## LOC100795043 (Peptidase C14 caspase domain-containing protein) in Glycine max [I1KW34]

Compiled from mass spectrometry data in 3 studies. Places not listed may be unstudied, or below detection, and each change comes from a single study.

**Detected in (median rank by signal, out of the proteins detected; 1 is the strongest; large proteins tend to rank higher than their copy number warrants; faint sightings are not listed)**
- leaf — no. 450 of 7200 (1 study)
- radicle — no. 1700 of 3100 (1 study)
- root — no. 2500 of 5500 (1 study)